# SAUSA300_0574 (phosphomevalonate kinase), Staphylococcus aureus

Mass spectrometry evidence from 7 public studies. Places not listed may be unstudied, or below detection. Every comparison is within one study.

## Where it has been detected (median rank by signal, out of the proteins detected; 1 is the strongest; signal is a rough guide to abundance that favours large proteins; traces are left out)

cultured cells: rank 690 of 1400 (6 studies, 400 to 900)

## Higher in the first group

growth in milk vs growth on BHI — Staphylococcus aureus JE2 (MRSA) cultures grown on agar — 1.9× (n=5)
growth in milk vs growth on bovine serum — Staphylococcus aureus JE2 (MRSA) cultures grown on agar — 11× (n=5)

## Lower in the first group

500 µM 2,2-dipyridyl (6 h) vs untreated — Staphylococcus aureus USA300 LAC wild-type cells grown in TSB — 3.2× (n=3)
growth on bovine serum vs growth on BHI — Staphylococcus aureus JE2 (MRSA) cultures grown on agar — 5.3× (n=5)